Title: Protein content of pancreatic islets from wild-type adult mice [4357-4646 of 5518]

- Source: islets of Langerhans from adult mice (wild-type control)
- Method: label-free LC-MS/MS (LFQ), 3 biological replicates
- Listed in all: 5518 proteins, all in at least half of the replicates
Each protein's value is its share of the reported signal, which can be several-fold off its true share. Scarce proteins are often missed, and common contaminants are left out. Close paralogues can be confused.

Gene name,Protein,Amount (ppm),Detected in
Gigyf1,GRB10-interacting GYF protein 1,6.6,3/3
Bcl7b/Bcl7a,B-cell CLL/lymphoma 7 protein family member B,6.6,3/3
Bcar1,Breast cancer anti-estrogen resistance protein 1,6.6,3/3
Fmnl1,Formin-like protein 1,6.6,3/3
Mrpl38,Large ribosomal subunit protein mL38,6.6,3/3
Ddah1,"N(G),N(G)-dimethylarginine dimethylaminohydrolase 1",6.5,3/3
Npy,Pro-neuropeptide Y,6.5,3/3
Slc5a1,Sodium/glucose cotransporter 1,6.5,3/3
Armc1,Armadillo repeat-containing protein 1,6.5,3/3
Heatr3,HEAT repeat-containing protein 3,6.5,3/3
Chka,Choline kinase alpha,6.5,3/3
Npm3,Nucleoplasmin-3,6.5,3/3
Usf1/Usf2,Upstream stimulatory factor 1,6.5,3/3
C3,Complement C3,6.5,3/3
Ndufaf1,"Complex I intermediate-associated protein 30, mitochondrial",6.5,3/3
Mtcl1,Microtubule cross-linking factor 1,6.5,3/3
Znf706,Zinc finger protein 706,6.5,3/3
Tbc1d10a,TBC1 domain family member 10A,6.5,3/3
Afg3l1,Mitochondrial inner membrane m-AAA protease component AFG3L1,6.5,3/3
Mrpl28,Large ribosomal subunit protein bL28m,6.4,3/3
Jund,Transcription factor JunD,6.4,3/3
Rabl3,Rab-like protein 3,6.4,3/3
Gatb,"Glutamyl-tRNA(Gln) amidotransferase subunit B, mitochondrial",6.4,3/3
A1cf,APOBEC1 complementation factor,6.4,3/3
Dpysl5,Dihydropyrimidinase-related protein 5,6.4,3/3
Ank1,Ankyrin-1,6.4,3/3
Vps37a,Vacuolar protein sorting-associated protein 37A,6.4,3/3
Numb,Protein numb homolog,6.4,3/3
Sh3bp4,SH3 domain-binding protein 4,6.4,3/3
Atp7a,Copper-transporting ATPase 1,6.4,3/3
E9Q6Y2,,6.4,3/3
Ces2g,Carboxylic ester hydrolase,6.4,3/3
Ear6,Ear6 protein,6.4,3/3
Ttc19,"Tetratricopeptide repeat protein 19, mitochondrial",6.4,3/3
Nxn,Nucleoredoxin,6.4,3/3
Zdbf2,DBF4-type zinc finger-containing protein 2 homolog,6.4,3/3
Mcm4,DNA replication licensing factor MCM4,6.4,3/3
Tmem106b,Transmembrane protein 106B,6.4,3/3
Ift46,Intraflagellar transport protein 46 homolog,6.4,3/3
Zfand2b,AN1-type zinc finger protein 2B,6.4,3/3
Rab22a,Ras-related protein Rab-22A,6.4,3/3
Cdk18,Cyclin-dependent kinase 18,6.3,3/3
Fmnl2,Formin-like protein 2,6.3,3/3
Commd1,COMM domain-containing protein 1,6.3,3/3
Pex1,Peroxisomal ATPase PEX1,6.3,3/3
Btbd8,BTB/POZ domain-containing protein 8,6.3,3/3
Cdk9,Cyclin-dependent kinase 9,6.3,3/3
Tnrc6b,Trinucleotide repeat-containing gene 6B protein,6.3,3/3
Tle5,TLE family member 5,6.3,3/3
Emc6,ER membrane protein complex subunit 6,6.3,3/3
Slc17a9,Voltage-gated purine nucleotide uniporter SLC17A9,6.3,2/3
Sult2b1,Sulfotransferase 2B1,6.3,3/3
Gpalpp1,GPALPP motifs-containing protein 1,6.3,3/3
Slco2a1,Solute carrier organic anion transporter family member 2A1,6.3,3/3
Cnot11,CCR4-NOT transcription complex subunit 11,6.3,3/3
Fbxo7,F-box only protein 7,6.2,3/3
Cbfb,Core-binding factor subunit beta,6.2,3/3
Mtmr3,"Phosphatidylinositol-3,5-bisphosphate 3-phosphatase MTMR3",6.2,3/3
Ppm1e,Protein phosphatase 1E,6.2,3/3
Crot,Peroxisomal carnitine O-octanoyltransferase,6.2,3/3
Ppm1h,Protein phosphatase 1H,6.2,3/3
Oxnad1,Oxidoreductase NAD-binding domain-containing protein 1,6.2,3/3
Chm,Rab proteins geranylgeranyltransferase component A 1,6.2,3/3
Tmem230,Transmembrane protein 230,6.2,3/3
Tp53rkb,EKC/KEOPS complex subunit Tp53rkb,6.2,3/3
Septin4,Septin-4,6.2,3/3
Mettl13,eEF1A lysine and N-terminal methyltransferase,6.2,3/3
Ikbip,Inhibitor of nuclear factor kappa-B kinase-interacting protein,6.2,3/3
Pus7,Pseudouridylate synthase 7 homolog,6.1,3/3
Acox3,Peroxisomal acyl-coenzyme A oxidase 3,6.1,3/3
Aqp4,Aquaporin-4,6.1,3/3
Sars2,"Serine--tRNA ligase, mitochondrial",6.1,3/3
Sos1,Son of sevenless homolog 1,6.1,3/3
Pwwp3b,PWWP domain-containing DNA repair factor 3B,6.1,3/3
Srbd1,S1 RNA-binding domain-containing protein 1,6.1,3/3
Trappc5,Trafficking protein particle complex subunit 5,6.1,3/3
Ints12,Integrator complex subunit 12,6.1,3/3
Micu3,"Calcium uptake protein 3, mitochondrial",6.1,3/3
Cdk13,Cyclin-dependent kinase 13,6.1,3/3
Tfb1m,"Dimethyladenosine transferase 1, mitochondrial",6.1,3/3
Kti12,Protein KTI12 homolog,6.1,3/3
Dcun1d2,DCN1-like protein 2,6.1,3/3
Timm17b,Mitochondrial import inner membrane translocase subunit Tim17-B,6.1,3/3
Gng10,Guanine nucleotide-binding protein G(I)/G(S)/G(O) subunit gamma-10,6.1,3/3
Nup160,Nuclear pore complex protein Nup160,6,3/3
Selp,P-selectin,6,3/3
Tbrg4,FAST kinase domain-containing protein 4,6,3/3
Cyth2,Cytohesin-2,6,3/3
Plaat3,Phospholipase A and acyltransferase 3,6,3/3
Arid1b,AT-rich interactive domain-containing protein 1B,6,3/3
Eif4ebp2,Eukaryotic translation initiation factor 4E-binding protein 2,6,3/3
Triobp,TRIO and F-actin-binding protein,6,3/3
Ggps1,Geranylgeranyl pyrophosphate synthase,6,3/3
Prpf38a,Pre-mRNA-splicing factor 38A,6,3/3
Rpp38,Ribonuclease P protein subunit p38,6,3/3
Rilpl1,RILP-like protein 1,6,3/3
Tdrd7,Tudor domain-containing protein 7,6,3/3
Rnf113a1,Ring finger protein 113A1,5.9,3/3
Riok1,Serine/threonine-protein kinase RIO1,5.9,3/3
Mrpl49,Large ribosomal subunit protein mL49,5.9,3/3
Ints7,Integrator complex subunit 7,5.9,3/3
Rybp,RING1 and YY1-binding protein,5.9,3/3
Aida,"Axin interactor, dorsalization-associated protein",5.9,3/3
Pnkd,Probable thioesterase PNKD,5.9,3/3
Ppp1r1b,Protein phosphatase 1 regulatory subunit 1B,5.9,3/3
Dcaf1,DDB1- and CUL4-associated factor 1,5.9,3/3
Ccnk,Cyclin-K,5.9,3/3
Pogz,Pogo transposable element with ZNF domain,5.9,3/3
Klhdc4,Kelch domain-containing protein 4,5.9,3/3
Insm1,Insulinoma-associated protein 1,5.9,3/3
Gramd1a,Protein Aster-A,5.9,3/3
Trrap,Transformation/transcription domain-associated protein,5.8,2/3
Kifbp,KIF-binding protein,5.8,3/3
Mrpl4,Large ribosomal subunit protein uL4m,5.8,3/3
Osbpl3,Oxysterol-binding protein-related protein 3,5.8,3/3
Samd4b,Protein Smaug homolog 2,5.8,3/3
Mblac1,Metallo-beta-lactamase domain-containing protein 1,5.8,3/3
Hsd3b7,3 beta-hydroxysteroid dehydrogenase type 7,5.8,3/3
Man2a2,Alpha-mannosidase 2x,5.8,3/3
Gys1,"Glycogen [starch] synthase, muscle",5.8,3/3
Tecpr1,Tectonin beta-propeller repeat-containing protein 1,5.8,3/3
Fgl2,Fibroleukin,5.8,3/3
Cacfd1,Calcium channel flower homolog,5.8,3/3
Frk,Tyrosine-protein kinase FRK,5.8,3/3
Pcyox1l,Prenylcysteine oxidase 1-like,5.8,3/3
Bloc1s2,Biogenesis of lysosome-related organelles complex 1 subunit 2,5.8,3/3
Jmjd8,JmjC domain-containing protein 8,5.8,3/3
Cdk12,Cyclin-dependent kinase 12,5.8,2/3
Dicer1,Endoribonuclease Dicer,5.8,3/3
Mad1l1,Mitotic spindle assembly checkpoint protein MAD1,5.8,3/3
Phkb,Phosphorylase b kinase regulatory subunit beta,5.8,3/3
Lyn,Tyrosine-protein kinase Lyn,5.8,3/3
Chchd1,Small ribosomal subunit protein mS37,5.8,3/3
Qki,KH domain-containing RNA-binding protein QKI,5.7,3/3
Numbl,Numb-like protein,5.7,3/3
Sgcd,Delta-sarcoglycan,5.7,3/3
Myh6/Myh7,Myosin-6,5.7,3/3
Pde8a,"High affinity cAMP-specific and IBMX-insensitive 3',5'-cyclic phosphodiesterase 8A",5.7,3/3
Mcmbp,Mini-chromosome maintenance complex-binding protein,5.7,3/3
Ppp6c,Serine/threonine-protein phosphatase 6 catalytic subunit,5.7,3/3
Engase,Cytosolic endo-beta-N-acetylglucosaminidase,5.7,3/3
Lgals8,Galectin-8,5.7,3/3
Clic5,Chloride intracellular channel protein 5,5.7,3/3
Toe1,Target of EGR1 protein 1,5.7,3/3
Pum2,Pumilio homolog 2,5.7,3/3
Zfand1,AN1-type zinc finger protein 1,5.7,3/3
Rbm5,RNA-binding protein 5,5.7,3/3
Rrp9,U3 small nucleolar RNA-interacting protein 2,5.7,3/3
Pdk2,"[Pyruvate dehydrogenase (acetyl-transferring)] kinase isozyme 2, mitochondrial",5.7,3/3
Isg20,Interferon-stimulated gene 20 kDa protein,5.7,3/3
Wdr48,WD repeat-containing protein 48,5.6,3/3
Ccnd2,G1/S-specific cyclin-D2,5.6,3/3
Tmem59,Transmembrane protein 59,5.6,3/3
Dtx3l,E3 ubiquitin-protein ligase DTX3L,5.6,3/3
Ctdp1,RNA polymerase II subunit A C-terminal domain phosphatase,5.6,3/3
Uqcc2,Ubiquinol-cytochrome c reductase complex assembly factor 2,5.6,3/3
Mdn1,Midasin,5.6,3/3
Syf2,Pre-mRNA-splicing factor SYF2,5.6,3/3
Asap1,"Arf-GAP with SH3 domain, ANK repeat and PH domain-containing protein 1",5.6,3/3
Bop1,Ribosome biogenesis protein BOP1,5.6,3/3
Tax1bp1,Tax1-binding protein 1 homolog,5.6,3/3
Lsm7,U6 snRNA-associated Sm-like protein LSm7,5.6,3/3
Smad4,Mothers against decapentaplegic homolog 4,5.6,3/3
Fut8,"Alpha-(1,6)-fucosyltransferase",5.6,3/3
Wdr54,WD repeat-containing protein 54,5.6,3/3
Whamm,"WASP homolog-associated protein with actin, membranes and microtubules",5.6,2/3
Bacc1,BPTF-associated chromatin complex component 1,5.6,3/3
Tdrkh,Tudor and KH domain-containing protein,5.5,3/3
Syne1,Nesprin-1,5.5,3/3
Kifap3,Kinesin-associated protein 3,5.5,3/3
Sult1c2,Sulfotransferase 1C2,5.5,3/3
Ppwd1,Peptidylprolyl isomerase domain and WD repeat-containing protein 1,5.5,3/3
Bsn,Protein bassoon,5.5,3/3
Mrps34,Small ribosomal subunit protein mS34,5.5,3/3
Reep2,Receptor expression-enhancing protein 2,5.5,3/3
Dnajc21,DnaJ homolog subfamily C member 21,5.5,3/3
Srek1,Splicing regulatory glutamine/lysine-rich protein 1,5.5,3/3
Mrpl58,Large ribosomal subunit protein mL62,5.5,3/3
Tprg1l,Tumor protein p63-regulated gene 1-like protein,5.5,3/3
Prkcd,Protein kinase C delta type,5.5,2/3
Ncbp3,Nuclear cap-binding protein subunit 3,5.5,3/3
Ppp1r18,Phostensin,5.5,3/3
Parp14,Protein mono-ADP-ribosyltransferase PARP14,5.5,2/3
Nsd3,Histone-lysine N-methyltransferase NSD3,5.5,3/3
Tceal9,Transcription elongation factor A protein-like 9,5.5,3/3
Tmem68,DGAT1/2-independent enzyme synthesizing storage lipids,5.4,3/3
Spint1,Kunitz-type protease inhibitor 1,5.4,3/3
B4gat1,"Beta-1,4-glucuronyltransferase 1",5.4,3/3
Dpf3,Zinc finger protein DPF3,5.4,3/3
Ugdh,UDP-glucose 6-dehydrogenase,5.4,3/3
Lpin2,Phosphatidate phosphatase LPIN2,5.4,3/3
Tstd3,Thiosulfate sulfurtransferase/rhodanese-like domain-containing protein 3,5.4,3/3
Tgfbi,Transforming growth factor-beta-induced protein ig-h3,5.4,3/3
Myo5b,Unconventional myosin-Vb,5.4,3/3
Zc3h7b,Zinc finger CCCH type containing 7B,5.4,3/3
Ggt5,Glutathione hydrolase 5 proenzyme,5.4,3/3
Ythdc1,YTH domain-containing protein 1,5.4,3/3
Smcr8,Guanine nucleotide exchange protein SMCR8,5.4,3/3
C4b,Complement C4-B,5.4,3/3
Bysl,Bystin,5.4,3/3
Pom121,Nuclear envelope pore membrane protein POM 121,5.4,3/3
Akt2,RAC-beta serine/threonine-protein kinase,5.4,3/3
Ralgapa1,Ral GTPase-activating protein subunit alpha-1,5.4,3/3
Qrsl1,"Glutamyl-tRNA(Gln) amidotransferase subunit A, mitochondrial",5.4,3/3
Prkd2,Serine/threonine-protein kinase D2,5.4,3/3
Coq3,"Ubiquinone biosynthesis O-methyltransferase, mitochondrial",5.4,3/3
Stk25,Serine/threonine-protein kinase 25,5.4,3/3
Rnf181,E3 ubiquitin-protein ligase RNF181,5.4,3/3
Pdrg1,p53 and DNA damage-regulated protein 1,5.4,3/3
Dock6,Dedicator of cytokinesis protein 6,5.3,3/3
Pwp1,Periodic tryptophan protein 1 homolog,5.3,3/3
Rtf1,RNA polymerase-associated protein RTF1 homolog,5.3,3/3
Zmynd8,"Zinc finger, MYND-type containing 8",5.3,3/3
Gfer,FAD-linked sulfhydryl oxidase ALR,5.3,3/3
Cadps2,Calcium-dependent secretion activator 2,5.3,3/3
Sh3pxd2a,SH3 and PX domain-containing protein 2A,5.3,3/3
Med28,Mediator of RNA polymerase II transcription subunit 28,5.3,3/3
Lysmd3,LysM and putative peptidoglycan-binding domain-containing protein 3,5.3,3/3
Serpina1d/Serpina1e/Serpina1a,Alpha-1-antitrypsin 1-4,5.3,3/3
Jmjd6,Bifunctional arginine demethylase and lysyl-hydroxylase JMJD6,5.3,3/3
Hacd2,Very-long-chain (3R)-3-hydroxyacyl-CoA dehydratase 2,5.3,2/3
Wdr45,WD repeat domain phosphoinositide-interacting protein 4,5.3,3/3
Slc30a6,Zinc transporter 6,5.3,3/3
Zng1,Zinc-regulated GTPase metalloprotein activator 1,5.3,3/3
Ddx39a,ATP-dependent RNA helicase DDX39A,5.2,3/3
Stxbp5l,Syntaxin-binding protein 5-like,5.2,3/3
Otulin,Ubiquitin thioesterase otulin,5.2,3/3
Nfyb,Nuclear transcription factor Y subunit beta,5.2,2/3
Lipe,Hormone-sensitive lipase,5.2,3/3
Prmt3,Protein arginine N-methyltransferase 3,5.2,3/3
Sms,Spermine synthase,5.2,3/3
Nol8,Nucleolar protein 8,5.2,3/3
Acsl3,Fatty acid CoA ligase Acsl3,5.2,3/3
Mfn1,Mitofusin-1,5.2,3/3
Rab43,Ras-related protein Rab-43,5.2,3/3
Epb41l5,Band 4.1-like protein 5,5.2,3/3
Tor3a,Torsin-3A,5.2,3/3
Wdr6,tRNA (34-2'-O)-methyltransferase regulator WDR6,5.2,3/3
Bod1l,Biorientation of chromosomes in cell division protein 1-like 1,5.2,3/3
Lgi1,Leucine-rich glioma-inactivated protein 1,5.2,3/3
Zmym3,Zinc finger MYM-type protein 3,5.2,3/3
Nsrp1,Nuclear speckle splicing regulatory protein 1,5.2,3/3
Nectin2,Nectin-2,5.2,3/3
Slc9a1,Sodium/hydrogen exchanger 1,5.2,3/3
Brd3,Bromodomain-containing protein 3,5.2,3/3
Trappc1,Trafficking protein particle complex subunit 1,5.2,3/3
Ankib1,Ankyrin repeat and IBR domain-containing protein 1,5.2,3/3
Commd6,COMM domain-containing protein 6,5.2,3/3
Pcyt2,Ethanolamine-phosphate cytidylyltransferase,5.1,3/3
Itpr1,"Inositol 1,4,5-trisphosphate-gated calcium channel ITPR1",5.1,3/3
Mcm5,DNA replication licensing factor MCM5,5.1,3/3
Sp1,Transcription factor Sp1,5.1,3/3
Tox4,TOX high mobility group box family member 4,5.1,3/3
Hltf,Helicase-like transcription factor,5.1,3/3
Ncor1,Nuclear receptor corepressor 1,5.1,3/3
Mrps23,Small ribosomal subunit protein mS23,5.1,3/3
Dach1,Dachshund homolog 1,5.1,3/3
Meaf6,Chromatin modification-related protein MEAF6,5.1,3/3
Plcb3,"1-phosphatidylinositol 4,5-bisphosphate phosphodiesterase beta-3",5.1,3/3
Hikeshi,Protein Hikeshi,5.1,2/3
Rab3ip,Rab-3A-interacting protein,5.1,3/3
Adck1,AarF domain-containing protein kinase 1,5.1,3/3
Nle1,Notchless protein homolog 1,5.1,3/3
Fbxo3,F-box only protein 3,5.1,3/3
1810030O07Rik,Uncharacterized protein CXorf38 homolog,5.1,3/3
Fgf1,Fibroblast growth factor 1,5,3/3
Gtpbp3,"5-taurinomethyluridine-[tRNA] synthase subunit GTPB3, mitochondrial",5,3/3
Q5EBG8,Uncharacterized protein C1orf50 homolog,5,3/3
Lmf2,Lipase maturation factor 2,5,2/3
Atxn7l3b,Ataxin-7-like protein 3B,5,3/3
Exosc5,Exosome complex component RRP46,5,3/3
Kctd12b,Potassium channel tetramerisation domain containing 12b,5,3/3
Elp5,Elongator complex protein 5,5,3/3
Efr3a,Protein EFR3 homolog A,5,3/3
Sptlc2,Serine palmitoyltransferase 2,5,3/3
Bola3,BolA-like protein 3,5,3/3
Ltbp3,Latent-transforming growth factor beta-binding protein 3,5,3/3
Cntn1,Contactin-1,5,3/3
Git2,ARF GTPase-activating protein GIT2,5,3/3
Mrpl32,Large ribosomal subunit protein bL32m,5,3/3
Aldoc,Fructose-bisphosphate aldolase C,5,3/3
Gap43,Neuromodulin,5,2/3
Gprasp2,G-protein coupled receptor-associated sorting protein 2,4.9,3/3
Ccdc92,Coiled-coil domain-containing protein 92,4.9,3/3
Rab34,Ras-related protein Rab-34,4.9,3/3
Sap130,Histone deacetylase complex subunit SAP130,4.9,3/3
Rdh13,Retinol dehydrogenase 13,4.9,3/3
Tubgcp3,Gamma-tubulin complex component 3,4.9,3/3
Fkbp7,Peptidyl-prolyl cis-trans isomerase FKBP7,4.9,3/3
Septin10,Septin-10,4.9,3/3